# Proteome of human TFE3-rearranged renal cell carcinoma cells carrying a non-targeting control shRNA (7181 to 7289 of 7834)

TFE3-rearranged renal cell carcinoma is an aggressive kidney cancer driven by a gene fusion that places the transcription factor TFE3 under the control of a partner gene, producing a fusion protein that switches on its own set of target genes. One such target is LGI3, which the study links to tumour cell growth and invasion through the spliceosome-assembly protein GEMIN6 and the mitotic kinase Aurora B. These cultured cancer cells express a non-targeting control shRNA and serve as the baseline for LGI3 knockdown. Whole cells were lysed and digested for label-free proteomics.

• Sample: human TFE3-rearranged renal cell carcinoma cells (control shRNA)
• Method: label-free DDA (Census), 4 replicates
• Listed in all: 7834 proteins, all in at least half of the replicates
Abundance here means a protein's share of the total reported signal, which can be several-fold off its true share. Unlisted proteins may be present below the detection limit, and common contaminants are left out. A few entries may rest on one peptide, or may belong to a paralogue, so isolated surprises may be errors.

{"gene name": "NSUN5P2", "protein id": "Q63ZY6", "name": "Putative methyltransferase NSUN5C", "abundance (ppm)": 2.5, "seen in": "3/4"}
{"gene name": "GMPR", "protein id": "P36959", "name": "GMP reductase 1", "abundance (ppm)": 2.5, "seen in": "4/4"}
{"gene name": "CXCL8", "protein id": "P10145", "name": "Interleukin-8", "abundance (ppm)": 2.5, "seen in": "3/4"}
{"gene name": "CBX6", "protein id": "O95503", "name": "Chromobox protein homolog 6", "abundance (ppm)": 2.5, "seen in": "3/4"}
{"gene name": "SMC1B", "protein id": "Q8NDV3", "name": "Structural maintenance of chromosomes protein 1B", "abundance (ppm)": 2.5, "seen in": "3/4"}
{"gene name": "FGFR2", "protein id": "P21802", "name": "Fibroblast growth factor receptor 2", "abundance (ppm)": 2.5, "seen in": "4/4"}
{"gene name": "AURKA", "protein id": "O14965", "name": "Aurora kinase A", "abundance (ppm)": 2.5, "seen in": "3/4"}
{"gene name": "DEF8", "protein id": "Q6ZN54", "name": "Differentially expressed in FDCP 8 homolog", "abundance (ppm)": 2.5, "seen in": "3/4"}
{"gene name": "BBC3", "protein id": "Q9BXH1", "name": "Bcl-2-binding component 3, isoforms 1/2", "abundance (ppm)": 2.5, "seen in": "3/4"}
{"gene name": "TRMT112", "protein id": "Q9UI30", "name": "Multifunctional methyltransferase subunit TRM112-like protein", "abundance (ppm)": 2.5, "seen in": "4/4"}
{"gene name": "CIAO2B", "protein id": "Q9Y3D0", "name": "Cytosolic iron-sulfur assembly component 2B", "abundance (ppm)": 2.5, "seen in": "3/4"}
{"gene name": "TM6SF1", "protein id": "Q9BZW5", "name": "Transmembrane 6 superfamily member 1", "abundance (ppm)": 2.5, "seen in": "4/4"}
{"gene name": "FAM120A2P", "protein id": "Q5T035", "name": "Putative uncharacterized protein FAM120A2P", "abundance (ppm)": 2.5, "seen in": "2/4"}
{"gene name": "CALB2", "protein id": "P22676", "name": "Calretinin", "abundance (ppm)": 2.5, "seen in": "2/4"}
{"gene name": "RUNX3", "protein id": "Q13761", "name": "Runt-related transcription factor 3", "abundance (ppm)": 2.5, "seen in": "3/4"}
{"gene name": "BICRA", "protein id": "Q9NZM4", "name": "BRD4-interacting chromatin-remodeling complex-associated protein", "abundance (ppm)": 2.5, "seen in": "3/4"}
{"gene name": "TUFT1", "protein id": "Q9NNX1", "name": "Tuftelin", "abundance (ppm)": 2.5, "seen in": "4/4"}
{"gene name": "ZDHHC1", "protein id": "Q8WTX9", "name": "Palmitoyltransferase ZDHHC1", "abundance (ppm)": 2.5, "seen in": "3/4"}
{"gene name": "ADARB1", "protein id": "P78563", "name": "Double-stranded RNA-specific editase 1", "abundance (ppm)": 2.4, "seen in": "3/4"}
{"gene name": "PCDHGB4", "protein id": "Q9UN71", "name": "Protocadherin gamma-B4", "abundance (ppm)": 2.4, "seen in": "4/4"}
{"gene name": "PCDHGA9", "protein id": "Q9Y5G4", "name": "Protocadherin gamma-A9", "abundance (ppm)": 2.4, "seen in": "4/4"}
{"gene name": "PCDHGB5", "protein id": "Q9Y5G0", "name": "Protocadherin gamma-B5", "abundance (ppm)": 2.4, "seen in": "4/4"}
{"gene name": "PCDHGA1", "protein id": "Q9Y5H4", "name": "Protocadherin gamma-A1", "abundance (ppm)": 2.4, "seen in": "4/4"}
{"gene name": "PCDHGA7", "protein id": "Q9Y5G6", "name": "Protocadherin gamma-A7", "abundance (ppm)": 2.4, "seen in": "4/4"}
{"gene name": "PCDHGA12", "protein id": "O60330", "name": "Protocadherin gamma-A12", "abundance (ppm)": 2.4, "seen in": "4/4"}
{"gene name": "PCDHGB2", "protein id": "Q9Y5G2", "name": "Protocadherin gamma-B2", "abundance (ppm)": 2.4, "seen in": "4/4"}
{"gene name": "PCDHGA10", "protein id": "Q9Y5H3", "name": "Protocadherin gamma-A10", "abundance (ppm)": 2.4, "seen in": "4/4"}
{"gene name": "PCDHGC4", "protein id": "Q9Y5F7", "name": "Protocadherin gamma-C4", "abundance (ppm)": 2.4, "seen in": "4/4"}
{"gene name": "FBXO30", "protein id": "Q8TB52", "name": "F-box only protein 30", "abundance (ppm)": 2.4, "seen in": "2/4"}
{"gene name": "PHKB", "protein id": "Q93100", "name": "Phosphorylase b kinase regulatory subunit beta", "abundance (ppm)": 2.4, "seen in": "4/4"}
{"gene name": "SOWAHD", "protein id": "A6NJG2", "name": "Ankyrin repeat domain-containing protein SOWAHD", "abundance (ppm)": 2.4, "seen in": "3/4"}
{"gene name": "HEYL", "protein id": "Q9NQ87", "name": "Hairy/enhancer-of-split related with YRPW motif-like protein", "abundance (ppm)": 2.4, "seen in": "3/4"}
{"gene name": "DIPK1A", "protein id": "Q5T7M9", "name": "Divergent protein kinase domain 1A", "abundance (ppm)": 2.4, "seen in": "4/4"}
{"gene name": "GATM", "protein id": "P50440", "name": "Glycine amidinotransferase, mitochondrial", "abundance (ppm)": 2.4, "seen in": "3/4"}
{"gene name": "PTGIS", "protein id": "Q16647", "name": "Prostacyclin synthase", "abundance (ppm)": 2.4, "seen in": "3/4"}
{"gene name": "GTF2H5", "protein id": "Q6ZYL4", "name": "General transcription factor IIH subunit 5", "abundance (ppm)": 2.4, "seen in": "3/4"}
{"gene name": "P4HTM", "protein id": "Q9NXG6", "name": "Transmembrane prolyl 4-hydroxylase", "abundance (ppm)": 2.4, "seen in": "3/4"}
{"gene name": "A8MVJ9", "protein id": "A8MVJ9", "name": "Putative histone PARylation factor 1-like", "abundance (ppm)": 2.4, "seen in": "3/4"}
{"gene name": "UBTD1", "protein id": "Q9HAC8", "name": "Ubiquitin domain-containing protein 1", "abundance (ppm)": 2.4, "seen in": "3/4"}
{"gene name": "UBE2A", "protein id": "P49459", "name": "Ubiquitin-conjugating enzyme E2 A", "abundance (ppm)": 2.4, "seen in": "3/4"}
{"gene name": "SPATA33", "protein id": "Q96N06", "name": "Spermatogenesis-associated protein 33", "abundance (ppm)": 2.4, "seen in": "2/4"}
{"gene name": "RIC8B", "protein id": "Q9NVN3", "name": "Chaperone Ric-8B", "abundance (ppm)": 2.4, "seen in": "4/4"}
{"gene name": "TUBGCP4", "protein id": "Q9UGJ1", "name": "Gamma-tubulin complex component 4", "abundance (ppm)": 2.4, "seen in": "2/4"}
{"gene name": "ZNF865", "protein id": "P0CJ78", "name": "Zinc finger protein 865", "abundance (ppm)": 2.4, "seen in": "3/4"}
{"gene name": "PPP1R16A", "protein id": "Q96I34", "name": "Protein phosphatase 1 regulatory subunit 16A", "abundance (ppm)": 2.3, "seen in": "3/4"}
{"gene name": "CRTC1", "protein id": "Q6UUV9", "name": "CREB-regulated transcription coactivator 1", "abundance (ppm)": 2.3, "seen in": "4/4"}
{"gene name": "ADAM15", "protein id": "Q13444", "name": "Disintegrin and metalloproteinase domain-containing protein 15", "abundance (ppm)": 2.3, "seen in": "3/4"}
{"gene name": "LDLRAP1", "protein id": "Q5SW96", "name": "Low density lipoprotein receptor adapter protein 1", "abundance (ppm)": 2.3, "seen in": "4/4"}
{"gene name": "TLR2", "protein id": "O60603", "name": "Toll-like receptor 2", "abundance (ppm)": 2.3, "seen in": "2/4"}
{"gene name": "ARL13B", "protein id": "Q3SXY8", "name": "ADP-ribosylation factor-like protein 13B", "abundance (ppm)": 2.3, "seen in": "3/4"}
{"gene name": "BORCS7", "protein id": "Q96B45", "name": "BLOC-1-related complex subunit 7", "abundance (ppm)": 2.3, "seen in": "2/4"}
{"gene name": "XPR1", "protein id": "Q9UBH6", "name": "Solute carrier family 53 member 1", "abundance (ppm)": 2.3, "seen in": "3/4"}
{"gene name": "CCDC63", "protein id": "Q8NA47", "name": "Coiled-coil domain-containing protein 63", "abundance (ppm)": 2.3, "seen in": "2/4"}
{"gene name": "KLHL15", "protein id": "Q96M94", "name": "Kelch-like protein 15", "abundance (ppm)": 2.3, "seen in": "3/4"}
{"gene name": "GALM", "protein id": "Q96C23", "name": "Galactose mutarotase", "abundance (ppm)": 2.3, "seen in": "3/4"}
{"gene name": "SNPH", "protein id": "O15079", "name": "Syntaphilin", "abundance (ppm)": 2.3, "seen in": "4/4"}
{"gene name": "SLC39A13", "protein id": "Q96H72", "name": "Zinc transporter ZIP13", "abundance (ppm)": 2.3, "seen in": "3/4"}
{"gene name": "JAK3", "protein id": "P52333", "name": "Tyrosine-protein kinase JAK3", "abundance (ppm)": 2.3, "seen in": "4/4"}
{"gene name": "JAM2", "protein id": "P57087", "name": "Junctional adhesion molecule B", "abundance (ppm)": 2.3, "seen in": "4/4"}
{"gene name": "ZFR2", "protein id": "Q9UPR6", "name": "Zinc finger RNA-binding protein 2", "abundance (ppm)": 2.3, "seen in": "3/4"}
{"gene name": "RGP1", "protein id": "Q92546", "name": "RAB6A-GEF complex partner protein 2", "abundance (ppm)": 2.3, "seen in": "3/4"}
{"gene name": "PLEKHA2", "protein id": "Q9HB19", "name": "Pleckstrin homology domain-containing family A member 2", "abundance (ppm)": 2.3, "seen in": "4/4"}
{"gene name": "IRF1", "protein id": "P10914", "name": "Interferon regulatory factor 1", "abundance (ppm)": 2.3, "seen in": "4/4"}
{"gene name": "WDR13", "protein id": "Q9H1Z4", "name": "WD repeat-containing protein 13", "abundance (ppm)": 2.3, "seen in": "2/4"}
{"gene name": "POLR2F", "protein id": "P61218", "name": "DNA-directed RNA polymerases I, II, and III subunit RPABC2", "abundance (ppm)": 2.3, "seen in": "3/4"}
{"gene name": "MDFIC2", "protein id": "A0A1B0GVS7", "name": "MyoD family inhibitor domain-containing protein 2", "abundance (ppm)": 2.3, "seen in": "2/4"}
{"gene name": "CACHD1", "protein id": "Q5VU97", "name": "VWFA and cache domain-containing protein 1", "abundance (ppm)": 2.3, "seen in": "3/4"}
{"gene name": "COBL", "protein id": "O75128", "name": "Protein cordon-bleu", "abundance (ppm)": 2.3, "seen in": "3/4"}
{"gene name": "KCTD4", "protein id": "Q8WVF5", "name": "BTB/POZ domain-containing protein KCTD4", "abundance (ppm)": 2.3, "seen in": "4/4"}
{"gene name": "TRPT1", "protein id": "Q86TN4", "name": "tRNA 2'-phosphotransferase 1", "abundance (ppm)": 2.3, "seen in": "3/4"}
{"gene name": "TRIM41", "protein id": "Q8WV44", "name": "E3 ubiquitin-protein ligase TRIM41", "abundance (ppm)": 2.3, "seen in": "3/4"}
{"gene name": "TCF3", "protein id": "P15923", "name": "Transcription factor E2-alpha", "abundance (ppm)": 2.3, "seen in": "4/4"}
{"gene name": "SLC25A25", "protein id": "Q6KCM7", "name": "Mitochondrial adenyl nucleotide antiporter SLC25A25", "abundance (ppm)": 2.3, "seen in": "3/4"}
{"gene name": "PDE1A", "protein id": "P54750", "name": "Dual specificity calcium/calmodulin-dependent 3',5'-cyclic nucleotide phosphodiesterase 1A", "abundance (ppm)": 2.3, "seen in": "2/4"}
{"gene name": "PHC1", "protein id": "P78364", "name": "Polyhomeotic-like protein 1", "abundance (ppm)": 2.3, "seen in": "3/4"}
{"gene name": "PATZ1", "protein id": "Q9HBE1", "name": "POZ-, AT hook-, and zinc finger-containing protein 1", "abundance (ppm)": 2.3, "seen in": "3/4"}
{"gene name": "BRD9", "protein id": "Q9H8M2", "name": "Bromodomain-containing protein 9", "abundance (ppm)": 2.2, "seen in": "3/4"}
{"gene name": "IL1RL1", "protein id": "Q01638", "name": "Interleukin-1 receptor-like 1", "abundance (ppm)": 2.2, "seen in": "3/4"}
{"gene name": "ZNHIT3", "protein id": "Q15649", "name": "Zinc finger HIT domain-containing protein 3", "abundance (ppm)": 2.2, "seen in": "4/4"}
{"gene name": "POP7", "protein id": "O75817", "name": "Ribonuclease P protein subunit p20", "abundance (ppm)": 2.2, "seen in": "4/4"}
{"gene name": "TMEM120B", "protein id": "A0PK00", "name": "Transmembrane protein 120B", "abundance (ppm)": 2.2, "seen in": "4/4"}
{"gene name": "SGCE", "protein id": "O43556", "name": "Epsilon-sarcoglycan", "abundance (ppm)": 2.2, "seen in": "4/4"}
{"gene name": "HMBS", "protein id": "P08397", "name": "Porphobilinogen deaminase", "abundance (ppm)": 2.2, "seen in": "3/4"}
{"gene name": "DTWD1", "protein id": "Q8N5C7", "name": "tRNA-uridine aminocarboxypropyltransferase 1", "abundance (ppm)": 2.2, "seen in": "4/4"}
{"gene name": "IL32", "protein id": "P24001", "name": "Interleukin-32", "abundance (ppm)": 2.2, "seen in": "4/4"}
{"gene name": "DENND6A", "protein id": "Q8IWF6", "name": "Protein DENND6A", "abundance (ppm)": 2.2, "seen in": "3/4"}
{"gene name": "NFYA", "protein id": "P23511", "name": "Nuclear transcription factor Y subunit alpha", "abundance (ppm)": 2.2, "seen in": "3/4"}
{"gene name": "BEND3", "protein id": "Q5T5X7", "name": "BEN domain-containing protein 3", "abundance (ppm)": 2.2, "seen in": "3/4"}
{"gene name": "LAYN", "protein id": "Q6UX15", "name": "Layilin", "abundance (ppm)": 2.2, "seen in": "4/4"}
{"gene name": "RIBC2", "protein id": "Q9H4K1", "name": "RIB43A-like with coiled-coils protein 2", "abundance (ppm)": 2.2, "seen in": "3/4"}
{"gene name": "CXCL6", "protein id": "P80162", "name": "C-X-C motif chemokine 6", "abundance (ppm)": 2.2, "seen in": "3/4"}
{"gene name": "NTHL1", "protein id": "P78549", "name": "Endonuclease III-like protein 1", "abundance (ppm)": 2.2, "seen in": "4/4"}
{"gene name": "TST", "protein id": "Q16762", "name": "Thiosulfate sulfurtransferase", "abundance (ppm)": 2.2, "seen in": "4/4"}
{"gene name": "MAP2K4", "protein id": "P45985", "name": "Dual specificity mitogen-activated protein kinase kinase 4", "abundance (ppm)": 2.2, "seen in": "3/4"}
{"gene name": "CCNL2", "protein id": "Q96S94", "name": "Cyclin-L2", "abundance (ppm)": 2.2, "seen in": "3/4"}
{"gene name": "VPS39", "protein id": "Q96JC1", "name": "Vam6/Vps39-like protein", "abundance (ppm)": 2.2, "seen in": "3/4"}
{"gene name": "ATF6B", "protein id": "Q99941", "name": "Cyclic AMP-dependent transcription factor ATF-6 beta", "abundance (ppm)": 2.2, "seen in": "4/4"}
{"gene name": "PPP1R11", "protein id": "O60927", "name": "E3 ubiquitin-protein ligase PPP1R11", "abundance (ppm)": 2.1, "seen in": "3/4"}
{"gene name": "RHOB", "protein id": "P62745", "name": "Rho-related GTP-binding protein RhoB", "abundance (ppm)": 2.1, "seen in": "4/4"}
{"gene name": "PLEK2", "protein id": "Q9NYT0", "name": "Pleckstrin-2", "abundance (ppm)": 2.1, "seen in": "4/4"}
{"gene name": "MAPK8", "protein id": "P45983", "name": "Mitogen-activated protein kinase 8", "abundance (ppm)": 2.1, "seen in": "2/4"}
{"gene name": "ECD", "protein id": "O95905", "name": "Protein ecdysoneless homolog", "abundance (ppm)": 2.1, "seen in": "3/4"}
{"gene name": "SAMD1", "protein id": "Q6SPF0", "name": "Sterile alpha motif domain-containing protein 1", "abundance (ppm)": 2.1, "seen in": "3/4"}
{"gene name": "MAP4K3", "protein id": "Q8IVH8", "name": "Mitogen-activated protein kinase kinase kinase kinase 3", "abundance (ppm)": 2.1, "seen in": "3/4"}
{"gene name": "MOXD1", "protein id": "Q6UVY6", "name": "DBH-like monooxygenase protein 1", "abundance (ppm)": 2.1, "seen in": "2/4"}
{"gene name": "RTN4RL2", "protein id": "Q86UN3", "name": "Reticulon-4 receptor-like 2", "abundance (ppm)": 2.1, "seen in": "3/4"}
{"gene name": "PAAF1", "protein id": "Q9BRP4", "name": "Proteasomal ATPase-associated factor 1", "abundance (ppm)": 2.1, "seen in": "4/4"}
{"gene name": "PRICKLE3", "protein id": "O43900", "name": "Prickle planar cell polarity protein 3", "abundance (ppm)": 2.1, "seen in": "4/4"}
{"gene name": "WDR55", "protein id": "Q9H6Y2", "name": "WD repeat-containing protein 55", "abundance (ppm)": 2.1, "seen in": "3/4"}